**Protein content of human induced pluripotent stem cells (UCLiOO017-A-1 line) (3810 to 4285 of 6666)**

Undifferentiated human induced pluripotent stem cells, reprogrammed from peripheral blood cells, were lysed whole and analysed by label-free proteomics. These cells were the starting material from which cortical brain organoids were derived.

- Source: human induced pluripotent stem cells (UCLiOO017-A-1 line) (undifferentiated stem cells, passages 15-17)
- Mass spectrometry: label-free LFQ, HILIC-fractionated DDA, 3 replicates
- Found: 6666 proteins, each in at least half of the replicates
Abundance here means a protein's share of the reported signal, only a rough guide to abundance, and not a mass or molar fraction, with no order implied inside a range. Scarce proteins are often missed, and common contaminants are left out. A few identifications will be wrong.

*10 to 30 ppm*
gene	protein
AAMDC	Mth938 domain-containing protein
ABI1	Abl interactor 1
ACAD8	Isobutyryl-CoA dehydrogenase, mitochondrial
ACOX1	Peroxisomal acyl-coenzyme A oxidase 1
ACSL1	Long-chain-fatty-acid--CoA ligase 1
ACYP1	Acylphosphatase-1
ADGRL2	Adhesion G protein-coupled receptor L2
ADNP2	Activity-dependent neuroprotector homeobox protein 2
AGPAT4	1-acyl-sn-glycerol-3-phosphate acyltransferase delta
AGPAT5	1-acyl-sn-glycerol-3-phosphate acyltransferase epsilon
AHDC1	Transcription factor Gibbin
AK5	Adenylate kinase isoenzyme 5
AKAP17A	A-kinase anchor protein 17A
ALG13	UDP-N-acetylglucosamine transferase subunit ALG13
ALG2	Alpha-1,3/1,6-mannosyltransferase ALG2
ALG9	Alpha-1,2-mannosyltransferase ALG9
ALS2	Alsin
AMBRA1	Activating molecule in BECN1-regulated autophagy protein 1
ANK2	Ankyrin 2
ANKMY2	Ankyrin repeat and MYND domain-containing protein 2
ANKRD50	Ankyrin repeat domain-containing protein 50
ANO6	Anoctamin-6
ARFGEF2	Brefeldin A-inhibited guanine nucleotide-exchange protein 2
ARFGEF3	Brefeldin A-inhibited guanine nucleotide-exchange protein 3
ARHGAP19	Rho GTPase-activating protein 19
ARHGAP21	Rho GTPase-activating protein 21
ARHGEF5	Rho guanine nucleotide exchange factor 5
ARK2N	Protein ARK2N
ARMC10	Armadillo repeat-containing protein 10
ARMC8	Armadillo repeat-containing protein 8
ARMCX1	Armadillo repeat-containing X-linked protein 1
ARNT	Aryl hydrocarbon receptor nuclear translocator
ARRB1	Beta-arrestin-1
ARSB	Arylsulfatase B
ASAP3	Arf-GAP with SH3 domain, ANK repeat and PH domain-containing protein 3
ASL	Argininosuccinate lyase
ASNSD1	
ATG16L1	Autophagy-related protein 16-1
ATG2A	Autophagy-related protein 2 homolog A
ATL1	Atlastin-1
ATP5IF1	ATPase inhibitor, mitochondrial
ATP6V0A2	V-type proton ATPase 116 kDa subunit a 2
ATXN7L3B	Ataxin-7-like protein 3B
AUP1	Lipid droplet-regulating VLDL assembly factor AUP1
B2M	Beta-2-microglobulin
B4GALT4	Beta-1,4-galactosyltransferase 4
BAIAP2	BAR/IMD domain-containing adapter protein 2
BAZ1A	Bromodomain adjacent to zinc finger domain protein 1A
BCAT2	Branched-chain-amino-acid aminotransferase, mitochondrial
BCS1L	Mitochondrial chaperone BCS1
BICRA	BRD4-interacting chromatin-remodeling complex-associated protein
BIVM-ERCC5	DNA excision repair protein ERCC-5
BPNT2	Golgi-resident adenosine 3',5'-bisphosphate 3'-phosphatase
BRAT1	Integrator complex assembly factor BRAT1
BRD9	Bromodomain-containing protein 9
BROX	BRO1 domain-containing protein BROX
C1orf50	Uncharacterized protein C1orf50
C2CD5	C2 domain-containing protein 5
C2orf69	Mitochondrial protein C2orf69
CABIN1	Calcineurin-binding protein cabin-1
CADM1	Cell adhesion molecule 1
CAMK1D	Calcium/calmodulin-dependent protein kinase type 1D
CAMSAP2	Calmodulin-regulated spectrin-associated protein 2
CAPNS1	Calpain small subunit 1
CASKIN2	Caskin-2
CAVIN1	Caveolae-associated protein 1
CCDC43	Coiled-coil domain-containing protein 43
CCDC50	Coiled-coil domain-containing protein 50
CCDC51	Mitochondrial potassium channel
CDC7	Cell division cycle 7-related protein kinase
CDCA3	Cell division cycle-associated protein 3
CDK16	Cyclin-dependent kinase 16
CDK2AP1	Cyclin-dependent kinase 2-associated protein 1
CDK4	Cyclin-dependent kinase 4
CDK5RAP1	Mitochondrial tRNA methylthiotransferase CDK5RAP1
CDYL	Chromodomain Y-like protein
CEBPG	CCAAT/enhancer-binding protein gamma
CENPE	Centromere-associated protein E
CENPVL2/CENPVL1/CENPVL3	Centromere protein V-like protein 2
CEP170B	Centrosomal protein of 170 kDa protein B
CEP97	Centrosomal protein of 97 kDa
CFAP20	Cilia- and flagella-associated protein 20
CHCHD2/CHCHD2P9	Coiled-coil-helix-coiled-coil-helix domain-containing protein 2
CHCHD4	Mitochondrial intermembrane space import and assembly protein 40
CHD6	Chromodomain-helicase-DNA-binding protein 6
CHID1	Chitinase domain-containing protein 1
CHMP2B	Charged multivesicular body protein 2b
CLASRP	CLK4-associating serine/arginine rich protein
CLCC1	Chloride channel CLIC-like protein 1
CNNM3	Metal transporter CNNM3
COA7	Cytochrome c oxidase assembly factor 7
COG2	Conserved oligomeric Golgi complex subunit 2
COG6	Conserved oligomeric Golgi complex subunit 6
COL1A1	Collagen alpha-1(I) chain
COL1A2	Collagen alpha-2(I) chain
COMMD4	COMM domain-containing protein 4
COMMD8	COMM domain-containing protein 8
COQ8B	Atypical kinase COQ8B, mitochondrial
CORO2A	Coronin-2A
COX7A2L	Cytochrome c oxidase subunit 7A2-like, mitochondrial
CPNE2	Copine-2
CRIPTO/CRIPTO3	Protein Cripto
CSNK1G3	Casein kinase I isoform gamma-3
CTCF	Transcriptional repressor CTCF
CUL9	Cullin-9
CUTC	Copper homeostasis protein cutC homolog
CUX1	Protein CASP
CWF19L2	CWF19-like protein 2
CYLD	Ubiquitin carboxyl-terminal hydrolase CYLD
DAD1	Dolichyl-diphosphooligosaccharide--protein glycosyltransferase subunit DAD1
DAP	Death-associated protein 1
DBR1	Lariat debranching enzyme
DDX39A	ATP-dependent RNA helicase DDX39A
DDX51	ATP-dependent RNA helicase DDX51
DENND4C	DENN domain-containing protein 4C
DERA	Deoxyribose-phosphate aldolase
DGCR8	Microprocessor complex subunit DGCR8
DHRS4/DHRS4L2	Dehydrogenase/reductase SDR family member 4
DLGAP4	Disks large-associated protein 4
DNPEP	Aspartyl aminopeptidase
DOCK1	Dedicator of cytokinesis protein 1
DOCK5	Dedicator of cytokinesis protein 5
DPCD	Protein DPCD
DPH1	2-(3-amino-3-carboxypropyl)histidine synthase subunit 1
DR1	Protein Dr1
DTL	Denticleless protein homolog
DTNA	Dystrobrevin alpha
DTX2	Probable E3 ubiquitin-protein ligase DTX2
DUS2	tRNA-dihydrouridine(20) synthase [NAD(P)+]-like
DUSP11	RNA/RNP complex-1-interacting phosphatase
DUSP3	Dual specificity protein phosphatase 3
DVL3	Segment polarity protein dishevelled homolog DVL-3
ECD	Protein ecdysoneless homolog
ECSIT	Evolutionarily conserved signaling intermediate in Toll pathway, mitochondrial
ELMOD2	ELMO domain-containing protein 2
EMC3	ER membrane protein complex subunit 3
ERBIN	Erbin
ERGIC3	Endoplasmic reticulum-Golgi intermediate compartment protein 3
ERMP1	Endoplasmic reticulum metallopeptidase 1
ESPL1	Separin
EXT2	Exostosin-2
FAHD1	Oxaloacetate tautomerase FAHD1, mitochondrial
FAM111B	Serine protease FAM111B
FAM120B	Constitutive coactivator of peroxisome proliferator-activated receptor gamma
FAM124A	Protein FAM124A
FAM83G	Protein FAM83G
FAT3	Protocadherin Fat 3
FBXW11	F-box/WD repeat-containing protein 11
FHL2	Four and a half LIM domains protein 2
FLYWCH2	FLYWCH family member 2
FOCAD	Focadhesin
FOXK1	Forkhead box protein K1
FOXP4	Forkhead box protein P4
GATB	Glutamyl-tRNA(Gln) amidotransferase subunit B, mitochondrial
GCLM	Glutamate--cysteine ligase regulatory subunit
GET4	Golgi to ER traffic protein 4 homolog
GHITM	Growth hormone-inducible transmembrane protein
GID8	Glucose-induced degradation protein 8 homolog
GJC1	Gap junction gamma-1 protein
GNE	Bifunctional UDP-N-acetylglucosamine 2-epimerase/N-acetylmannosamine kinase
GOLPH3	Golgi phosphoprotein 3
GOLPH3L	Golgi phosphoprotein 3-like
GOSR2	Golgi SNAP receptor complex member 2
GPM6B	Neuronal membrane glycoprotein M6-b
GSDMD	Gasdermin-D
GSK3B	Glycogen synthase kinase-3 beta
GSTK1	Glutathione S-transferase kappa 1
GSTZ1	Maleylacetoacetate isomerase
GTPBP6	Putative GTP-binding protein 6
H1-0	Histone H1.0
HAPLN3	Hyaluronan and proteoglycan link protein 3
HAUS4	HAUS augmin-like complex subunit 4
HAUS5	HAUS augmin-like complex subunit 5
HDHD3	Haloacid dehalogenase-like hydrolase domain-containing protein 3
HEATR5B	HEAT repeat-containing protein 5B
HEATR6	HEAT repeat-containing protein 6
HELZ	Probable helicase with zinc finger domain
HIRIP3	HIRA-interacting protein 3
HMCES	Abasic site processing protein HMCES
HMGN1	Non-histone chromosomal protein HMG-14
HTRA2	Serine protease HTRA2, mitochondrial
HVCN1	Voltage-gated hydrogen channel 1
HYCC1	Hyccin
ICE2	Little elongation complex subunit 2
IDO1	Indoleamine 2,3-dioxygenase 1
IFT27	Intraflagellar transport protein 27 homolog
IGSF1	Immunoglobulin superfamily member 1
INTS5	Integrator complex subunit 5
ITCH	E3 ubiquitin-protein ligase Itchy homolog
KDM2A	Lysine-specific demethylase 2A
KDM3A	Lysine-specific demethylase 3A
KDM5C	Lysine-specific demethylase 5C
KEAP1	Kelch-like ECH-associated protein 1
KIAA2013	Uncharacterized protein KIAA2013
KIF5A	Kinesin heavy chain isoform 5A
KIRREL1	Kin of IRRE-like protein 1
KNL1	Outer kinetochore KNL1 complex subunit KNL1
KRT7	Keratin, type II cytoskeletal 7
LARP1B	La-related protein 1B
LCP1	Plastin-2
LIMK1	LIM domain kinase 1
LIN7A	Protein lin-7 homolog A
MACROH2A2	Core histone macro-H2A.2
MAP3K7	Mitogen-activated protein kinase kinase kinase 7
MAX	Protein max
MCRS1	Microspherule protein 1
MEAF6	Chromatin modification-related protein MEAF6
MED12	Mediator of RNA polymerase II transcription subunit 12
MEMO1	Protein MEMO1
METTL26	Methyltransferase-like 26
MEX3C	RNA-binding E3 ubiquitin-protein ligase MEX3C
MICU2	Calcium uptake protein 2, mitochondrial
MINPP1	Multiple inositol polyphosphate phosphatase 1
MKKS	Alternative protein MKKS
MLLT10	Protein AF-10
MLYCD	Malonyl-CoA decarboxylase, mitochondrial
MON2	Protein MON2 homolog
MORC3	MORC family CW-type zinc finger protein 3
MPP2	MAGUK p55 subfamily member 2
MRPL1	Large ribosomal subunit protein uL1m
MRPL22	Large ribosomal subunit protein uL22m
MRPL24	Large ribosomal subunit protein uL24m
MRPL28	Large ribosomal subunit protein bL28m
MRPL40	Large ribosomal subunit protein mL40
MRPL46	Large ribosomal subunit protein mL46
MRPL47	Large ribosomal subunit protein uL29m
MRPL54	Large ribosomal subunit protein mL54
MRPS12	Small ribosomal subunit protein uS12m
MRPS14	Small ribosomal subunit protein uS14m
MRPS6	Small ribosomal subunit protein bS6m
MRRF	Ribosome-recycling factor, mitochondrial
MTIF2	Translation initiation factor IF-2, mitochondrial
MTM1	Myotubularin
MTMR9	Myotubularin-related protein 9
MTPN	Myotrophin
MYCBP2	E3 ubiquitin-protein ligase MYCBP2
MYD88	Myeloid differentiation primary response protein MyD88
MYLK	Myosin light chain kinase, smooth muscle
MYO5C	Unconventional myosin-Vc
MYSM1	Deubiquitinase MYSM1
N4BP3	NEDD4-binding protein 3
NAF1	H/ACA ribonucleoprotein complex non-core subunit NAF1
NAPRT	Nicotinate phosphoribosyltransferase
NAXD	ATP-dependent (S)-NAD(P)H-hydrate dehydratase
NBEAL2	Neurobeachin-like protein 2
NCAPD3	Condensin-2 complex subunit D3
NCBP3	Nuclear cap-binding protein subunit 3
NCOA2	Nuclear receptor coactivator 2
NDUFA2	NADH dehydrogenase [ubiquinone] 1 alpha subcomplex subunit 2
NDUFB5	NADH dehydrogenase [ubiquinone] 1 beta subcomplex subunit 5, mitochondrial
NFATC2IP	NFATC2-interacting protein
NFXL1	NF-X1-type zinc finger protein NFXL1
NHLRC2	NHL repeat-containing protein 2
NIT2	Omega-amidase NIT2
NMRAL1	NmrA-like family domain-containing protein 1
NNT	NAD(P) transhydrogenase, mitochondrial
NOP10	H/ACA ribonucleoprotein complex subunit 3
NOPCHAP1	NOP protein chaperone 1
NQO1	NAD(P)H dehydrogenase [quinone] 1
NSD3	Histone-lysine N-methyltransferase NSD3
NSUN6	tRNA (cytosine(72)-C(5))-methyltransferase NSUN6
NT5C3A	Cytosolic 5'-nucleotidase 3A
NT5DC3	5'-nucleotidase domain-containing protein 3
NUDT2	Bis(5'-nucleosyl)-tetraphosphatase [asymmetrical]
NUP42	Nucleoporin NUP42
NYNRIN	Protein NYNRIN
OLFML3	Olfactomedin-like protein 3
P4HA2	Prolyl 4-hydroxylase subunit alpha-2
PAFAH1B3	Platelet-activating factor acetylhydrolase IB subunit alpha1
PAGR1	PAXIP1-associated glutamate-rich protein 1
PAIP1	Polyadenylate-binding protein-interacting protein 1
PARP2	Poly [ADP-ribose] polymerase 2
PBX2	Pre-B-cell leukemia transcription factor 2
PDE6D	Retinal rod rhodopsin-sensitive cGMP 3',5'-cyclic phosphodiesterase subunit delta
PDLIM2	PDZ and LIM domain protein 2
PDP2	[Pyruvate dehydrogenase [acetyl-transferring]]-phosphatase 2, mitochondrial
PFKFB2	6-phosphofructo-2-kinase/fructose-2,6-bisphosphatase 2
PFN2	Profilin-2
PHF20	PHD finger protein 20
PHF6	PHD finger protein 6
PHF8	Histone lysine demethylase PHF8
PHRF1	PHD and RING finger domain-containing protein 1
PIGK	GPI-anchor transamidase
PIGS	GPI-anchor transamidase component PIGS
PIK3C2B	Phosphatidylinositol 4-phosphate 3-kinase C2 domain-containing subunit beta
PIK3R2	Phosphatidylinositol 3-kinase regulatory subunit beta
PIP4K2A	Phosphatidylinositol 5-phosphate 4-kinase type-2 alpha
PMEL	Melanocyte protein PMEL
PMF1	Polyamine-modulated factor 1
PMS2	Mismatch repair endonuclease PMS2
PNKD	Probable thioesterase PNKD
POLI	DNA polymerase iota
POLR2D	DNA-directed RNA polymerase II subunit RPB4
POMK	Protein O-mannose kinase
PPIF	Peptidyl-prolyl cis-trans isomerase F, mitochondrial
PPIG	Peptidyl-prolyl cis-trans isomerase G
PPIH	Peptidyl-prolyl cis-trans isomerase H
PPIL1	Peptidyl-prolyl cis-trans isomerase-like 1
PPM1H	Protein phosphatase 1H
PPM1L	Protein phosphatase 1L
PPP2R2D	Serine/threonine-protein phosphatase 2A 55 kDa regulatory subunit B delta isoform
PPP2R5A	Serine/threonine-protein phosphatase 2A 56 kDa regulatory subunit alpha isoform
PPP4R1	Serine/threonine-protein phosphatase 4 regulatory subunit 1
PRC1	Protein regulator of cytokinesis 1
PRCP	Lysosomal Pro-X carboxypeptidase
PRDM14	PR domain zinc finger protein 14
PRKAA1	5'-AMP-activated protein kinase catalytic subunit alpha-1
PRODH	Proline dehydrogenase 1, mitochondrial
PRPSAP1	Phosphoribosyl pyrophosphate synthase-associated protein 1
PSEN1	Presenilin-1
PSRC1	Proline/serine-rich coiled-coil protein 1
PWWP2A	PWWP domain-containing protein 2A
PYGM	Glycogen phosphorylase, muscle form
RAB23	Ras-related protein Rab-23
RAB24	Ras-related protein Rab-24
RAB5B	Ras-related protein Rab-5B
RABGGTA	Geranylgeranyl transferase type-2 subunit alpha
RABL3	Rab-like protein 3
RAD51	DNA repair protein RAD51 homolog 1
RAD54B	DNA repair and recombination protein RAD54B
RANGRF	Ran guanine nucleotide release factor
RB1CC1	RB1-inducible coiled-coil protein 1
RBM22	Pre-mRNA-splicing factor RBM22
RDH13	Retinol dehydrogenase 13
REEP3	Receptor expression-enhancing protein 3
RING1	E3 ubiquitin-protein ligase RING1
RIOX2	Ribosomal oxygenase 2
RIPK2	Receptor-interacting serine/threonine-protein kinase 2
RMDN3	Regulator of microtubule dynamics protein 3
RNF138	E3 ubiquitin-protein ligase RNF138
RNPC3	RNA-binding region-containing protein 3
ROR1	Inactive tyrosine-protein kinase transmembrane receptor ROR1
RPAP2	Putative RNA polymerase II subunit B1 CTD phosphatase RPAP2
RPIA	Ribose-5-phosphate isomerase
RPL24	Large ribosomal subunit protein eL24
RPL36	Large ribosomal subunit protein eL36
RPS6KB1	Ribosomal protein S6 kinase beta-1
RRAGC	Ras-related GTP-binding protein C
RRM2B	Ribonucleoside-diphosphate reductase subunit M2 B
RSBN1L	Lysine-specific demethylase RSBN1L
RTCA	RNA 3'-terminal phosphate cyclase
RTF2	Replication termination factor 2
RTN4IP1	NAD(P)H oxidoreductase RTN4IP1, mitochondrial
SALL1	Sal-like protein 1
SAR1B	Small COPII coat GTPase SAR1B
SASH1	SAM and SH3 domain-containing protein 1
SCRN2	Secernin-2
SDE2	Splicing regulator SDE2
SEPHS2	Selenide, water dikinase 2
SERPINE2	Glia-derived nexin
SGF29	SAGA-associated factor 29
SGTB	Small glutamine-rich tetratricopeptide repeat-containing protein beta
SH3BGRL2	SH3 domain-binding glutamic acid-rich-like protein 2
SHROOM3	Protein Shroom3
SIN3B	Paired amphipathic helix protein Sin3b
SLC20A1	Sodium-dependent phosphate transporter 1
SLC25A11	Mitochondrial 2-oxoglutarate/malate carrier protein
SLC25A22	Mitochondrial glutamate carrier 1
SLC25A4	ADP/ATP translocase 1
SLC25A44	Solute carrier family 25 member 44
SLC38A5	Sodium-coupled neutral amino acid transporter 5
SLC4A2	Anion exchange protein 2
SMARCAL1	SWI/SNF-related matrix-associated actin-dependent regulator of chromatin subfamily A-like protein 1
SMG9	Nonsense-mediated mRNA decay factor SMG9
SNCA	Alpha-synuclein
SNIP1	Smad nuclear-interacting protein 1
SORBS2	Sorbin and SH3 domain-containing protein 2
SOX3	Transcription factor SOX-3
SPAST	Spastin
SPDL1	Protein Spindly
SPIN1	Spindlin-1
SPRYD4	SPRY domain-containing protein 4
SSBP3	Single-stranded DNA-binding protein 3
SSU72	RNA polymerase II subunit A C-terminal domain phosphatase SSU72
ST6GAL1	Beta-galactoside alpha-2,6-sialyltransferase 1
STARD7	StAR-related lipid transfer protein 7, mitochondrial
STK3	Serine/threonine-protein kinase 3
STK38	Serine/threonine-protein kinase 38
STK39	STE20/SPS1-related proline-alanine-rich protein kinase
STX3	Syntaxin-3
STX8	Syntaxin-8
SUDS3	Sin3 histone deacetylase corepressor complex component SDS3
SUMF2	Inactive C-alpha-formylglycine-generating enzyme 2
SUN2	SUN domain-containing protein 2
SV2A	Synaptic vesicle glycoprotein 2A
SVIL	Supervillin
SYT2	Synaptotagmin-2
SYT6	Synaptotagmin-6
TAF10	Transcription initiation factor TFIID subunit 10
TAF5	Transcription initiation factor TFIID subunit 5
TAMM41	Phosphatidate cytidylyltransferase, mitochondrial
TAOK2	Serine/threonine-protein kinase TAO2
TAP1	Antigen peptide transporter 1
TASOR2	Protein TASOR 2
TBC1D13	TBC1 domain family member 13
TCEAL4	Transcription elongation factor A protein-like 4
TENT4B	Terminal nucleotidyltransferase 4B
TFB2M	Dimethyladenosine transferase 2, mitochondrial
TGIF1	Homeobox protein TGIF1
THOC3	THO complex subunit 3
TIMM21	Mitochondrial import inner membrane translocase subunit Tim21
TIPIN	TIMELESS-interacting protein
TMA7B/TMA7	Translation machinery-associated protein 7B
TMED4	Transmembrane emp24 domain-containing protein 4
TMED7/TICAM2	Transmembrane emp24 domain-containing protein 7
TMEM33	Transmembrane protein 33
TMEM97	Sigma intracellular receptor 2
TMX3	Protein disulfide-isomerase TMX3
TNRC6C	Trinucleotide repeat-containing gene 6C protein
TOM1L1	TOM1-like protein 1
TONSL	Tonsoku-like protein
TOP3B	DNA topoisomerase 3-beta-1
TOR1A	Torsin-1A
TP53I3	Quinone oxidoreductase PIG3
TPRN	Taperin
TRAPPC12	Trafficking protein particle complex subunit 12
TRERF1	Transcriptional-regulating factor 1
TRIM11	E3 ubiquitin-protein ligase TRIM11
TRIM32	E3 ubiquitin-protein ligase TRIM32
TRMT6	tRNA (adenine(58)-N(1))-methyltransferase non-catalytic subunit TRM6
TRMT61A	tRNA (adenine(58)-N(1))-methyltransferase catalytic subunit TRMT61A
TRUB1	Pseudouridylate synthase TRUB1
TSEN2	tRNA-splicing endonuclease subunit Sen2
TSPYL1	Testis-specific Y-encoded-like protein 1
TTC38	Tetratricopeptide repeat protein 38
TTYH3	Protein tweety homolog 3
TUBGCP6	Gamma-tubulin complex component 6
TUT7	Terminal uridylyltransferase 7
TXNDC15	Thioredoxin domain-containing protein 15
UACA	Uveal autoantigen with coiled-coil domains and ankyrin repeats
UBA5	Ubiquitin-like modifier-activating enzyme 5
UBE2B	Ubiquitin-conjugating enzyme E2 B
UBE2D1	Ubiquitin-conjugating enzyme E2 D1
UBFD1	Ubiquitin domain-containing protein UBFD1
UBN2	Ubinuclein-2
UBQLN4	Ubiquilin-4
UGT3A2	UDP-glucuronosyltransferase 3A2
UNK	RING finger protein unkempt homolog
URM1	Ubiquitin-related modifier 1
USP42	Ubiquitin carboxyl-terminal hydrolase 42
VAV2	Guanine nucleotide exchange factor VAV2
VEZT	Vezatin
VGLL4	Transcription cofactor vestigial-like protein 4
VPS36	Vacuolar protein-sorting-associated protein 36
VPS50	Syndetin
WASF2	Actin-binding protein WASF2
WASHC2A	WASH complex subunit 2A
WDFY3	WD repeat and FYVE domain-containing protein 3
WDR11	WD repeat-containing protein 11
WDR4	tRNA (guanine-N(7)-)-methyltransferase non-catalytic subunit WDR4
WDR55	WD repeat-containing protein 55
WDR7	WD repeat-containing protein 7
WEE1	Wee1-like protein kinase
WFS1	Wolframin
WRAP53	Telomerase Cajal body protein 1
WRNIP1	ATPase WRNIP1
WWP2	NEDD4-like E3 ubiquitin-protein ligase WWP2
XIAP	E3 ubiquitin-protein ligase XIAP
XRCC4	DNA repair protein XRCC4
XRN1	5'-3' exoribonuclease 1
YBX2	Y-box-binding protein 2
YEATS2	YEATS domain-containing protein 2
YEATS4	YEATS domain-containing protein 4
YY1	Transcriptional repressor protein YY1
ZCCHC17	Zinc finger CCHC domain-containing protein 17
ZCCHC9	Zinc finger CCHC domain-containing protein 9
ZFAND5	AN1-type zinc finger protein 5
ZGPAT	Zinc finger CCCH-type with G patch domain-containing protein
ZMAT2	Zinc finger matrin-type protein 2
ZNF22	Zinc finger protein 22
ZNF346	Zinc finger protein 346
ZNF384	Zinc finger protein 384
ZNF691	Zinc finger protein 691
ZNF724	Zinc finger protein 724
ZNF93	Zinc finger protein 93
ZSWIM8	Zinc finger SWIM domain-containing protein 8